Chaetomium thermophilum LsmAD domain-containing protein (CTHT_0015730)

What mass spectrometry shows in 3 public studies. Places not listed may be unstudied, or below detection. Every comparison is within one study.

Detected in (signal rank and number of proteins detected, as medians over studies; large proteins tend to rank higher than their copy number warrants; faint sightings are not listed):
* mycelium [no. 500 of 3700 (1 study)]
* cultured cells [no. 1300 of 5000 (1 study)]

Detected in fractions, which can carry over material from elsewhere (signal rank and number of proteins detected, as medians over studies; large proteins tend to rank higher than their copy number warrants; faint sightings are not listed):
* cultured cells, high-molecular-weight SEC fractions [no. 840 of 3000 (1 study)]